Title: rpl21 – Large ribosomal subunit protein bL21c, Phaeodactylum tricornutum

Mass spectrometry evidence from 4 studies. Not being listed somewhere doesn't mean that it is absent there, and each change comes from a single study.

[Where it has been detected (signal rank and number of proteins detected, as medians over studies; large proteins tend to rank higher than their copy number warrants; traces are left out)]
- cultured cells  rank 630 of 3100 (4 studies, 210 to 1400)
- cultured cells (Phaeodactylum tricornutum with Marinobacter sp.)  rank 1400 of 4300 (1 study)
- cultured cells (Phaeodactylum tricornutum with Rhodophyticola sp.)  rank 1500 of 4600 (1 study)